# Polar metabolites in wild-type mouse liver (129 background, chow), HILIC positive-mode LC-MS

Livers from wild-type mice on a 129 background fed standard chow were extracted with 80% methanol, and polar metabolites were measured by HILIC LC-MS in positive ion mode. These animals serve as controls in a study of SIRT5, a mitochondrial sirtuin that removes succinyl and related acyl groups from lysines on metabolic enzymes.

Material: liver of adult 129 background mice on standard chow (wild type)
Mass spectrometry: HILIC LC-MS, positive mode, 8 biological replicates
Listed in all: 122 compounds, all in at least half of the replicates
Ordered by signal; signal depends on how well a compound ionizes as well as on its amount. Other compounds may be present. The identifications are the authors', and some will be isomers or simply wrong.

Carnitine; Nicotinamide; Betaine; Choline; CAR 2:0; 3-Ureidoisobutyric acid or Glycylsarcosine; Glutamine; Phosphocholine; Hypoxanthine; Creatine; Proline; Glycerophosphocholine; CAR 3:0; Alanine; Anthranilic acid; Acetylcholine or 4-(Trimethylammonio)butanoic acid; Phenylalanine; Ornithine; Histidine; Valine; Glutathione disulfide; Pipecolic acid; CAR 4:0; Tyrosine; Creatinine; S-Adenosylhomocysteine; Dihydrothymine; Threonine.
N,N-Dimethylglycine; Citrulline; CAR 5:0;O2; Thiamine; Isoputreanine or Putreanine; Methionine; Serine; N6,N6,N6-Trimethyllysine; Adenine; CAR 4:0;O; 4-Acetamidobutanal; CAR 18:2; N-Methylethanolamine phosphate; Deoxyguanosine or Adenosine; S-Adenosylmethionine; CAR 18:1; 2-Methylbutyrylglycine or Isovalerylglycine; ADP; Ureidopropionic acid or Glycylglycine; Asparagine; Glycylleucine; CAR 16:0; CAR 5:0;O; NAD+; 2-Aminoacrylic acid; CDP-choline; Cysteinylglycine; Imidazole-4-acetaldehyde.
CAR 16:0;O; Methylimidazoleacetic acid; N-Acetylasparagine; CAR 4:0;O2; UDP; Spermidine; 5-Guanidino-2-oxopentanoic acid; CMP-N-acetylneuraminic acid; Cystathionine; Phosphodimethylethanolamine; Glucosamine; 1-Methylnicotinamide; Coenzyme A; CAR 16:1; Urocanic acid; CDP-ethanolamine; CAR 16:1;O; 5'-Methylthioadenosine; 1-Pyrroline-2-carboxylic acid or 1-Pyrroline-5-carboxylic acid; N2-Acetylornithine; Histamine; CAR 18:0; Cytosine; CAR 14:0; Mevalonic acid; CAR 18:3; Benzoic acid; 4-Imidazolone-5-propanoic acid.
CAR 14:1; ATP; N-Acetylputrescine; NADP+; Glycylproline or Prolylglycine; Alanyl-alanine; N-Glycolylneuraminic acid; Xanthosine; N-Acetylneuraminic acid; FAD; CAR 10:1; Riboflavin; Guanine; N1,N12-Diacetylspermidine; Nicotinamide riboside; Alanyl-leucine; CAR 8:0; CAR 10:0; CAR 5:1; N8-Acetylspermidine or N1-Acetylspermidine; Pyridoxal; 5-Aminoimidazole ribotide; gamma-Glutamylalanine or Glutamylalanine; 3-Hydroxy-N6,N6,N6-trimethyllysine; Thymine or Imidazol-4-ylacetic acid; Methyl indole-3-acetate; Dopaminochrome; 3-Methylcrotonylglycine.
Lysyl-proline; CAR 15:1; 4-Trimethylammoniobutanal; CAR 17:0; Phenethylamine; Serotonin; CAR 8:1; N-Acetylglucosamine; Phenylacetaldehyde; Tyramine.

Positive-mode detection favours quaternary amines, so carnitine, betaine, choline and short-chain acylcarnitines such as acetylcarnitine rank near the top. The urea-cycle intermediates ornithine and citrulline are detected alongside methyl-donor metabolites such as S-adenosylmethionine, S-adenosylhomocysteine and N,N-dimethylglycine.